Caenorhabditis elegans epg-3 – Ectopic P granules protein 3 [Q9XWU8]

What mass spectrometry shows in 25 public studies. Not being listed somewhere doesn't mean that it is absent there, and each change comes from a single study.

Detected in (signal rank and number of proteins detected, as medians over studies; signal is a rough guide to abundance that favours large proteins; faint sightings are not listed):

• L4 larva [rank 1400 of 6000 (1 study)]
• whole body [rank 1700 of 5200 (6 studies, 840 to 2100)]
• intestine [rank 1100 of 2100 (1 study)]
• whole animal [rank 2100 of 5500 (2 studies, 2000 to 2200)]
• adult worm [rank 1300 of 1900 (1 study)]
• whole organism [rank 2100 of 4100 (6 studies, 1600 to 2900)]
• gravid adult [rank 2000 of 3400 (1 study)]
• larva [rank 2100 of 3300 (1 study)]
• young adult [rank 2800 of 5200 (2 studies, 2000 to 3600)]

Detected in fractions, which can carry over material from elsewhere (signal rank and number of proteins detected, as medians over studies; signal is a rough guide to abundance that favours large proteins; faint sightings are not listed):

• L4 larva, mitochondria [rank 500 of 5900 (1 study)]

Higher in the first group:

• day 6 vs day 0, wild type [insoluble protein aggregates from Caenorhabditis elegans]: 1.5x (n=3)

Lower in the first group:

• UV-B (60 mJ/cm2, 6 h) vs mock treatment [whole L1 larvae of Caenorhabditis elegans (wild type N2)]: 1.6x (n=5)
• UV-B (60 mJ/cm2, 6 h) vs mock treatment [whole L1 larvae of Caenorhabditis elegans lin-52(n771) mutants]: 1.7x (n=5)
• added Sip1 vs no added chaperone [insoluble fraction of lysate from non-synchronized hsp-17 deletion Caenorhabditis elegans heated at 37 °C]: 1.9x (n=4)

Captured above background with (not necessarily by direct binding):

• SUTU-7::TurboID pull-down vs rab-3 promoter TurboID control pull-down [streptavidin pull-downs from whole-worm lysates of Caenorhabditis elegans]: quantified only in SUTU-7 TurboID (n=3)
• SUTU-7::TurboID pull-down in maco-1 mutant vs SEC-61.B TurboID control [streptavidin pull-downs of biotinylated proteins from whole L4/young adult Caenorhabditis elegans MP3 strain]: 2.1x (n=3)

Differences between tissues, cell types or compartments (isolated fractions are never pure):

• gonad vs intestine, single-worm tissue [Caenorhabditis elegans]: 17x lower (n=6)
• gonad vs intestine, tissue pooled from five worms [Caenorhabditis elegans]: 12x lower (n=4)
• gonad vs intestine [Caenorhabditis elegans]: 8.1x lower (n=3)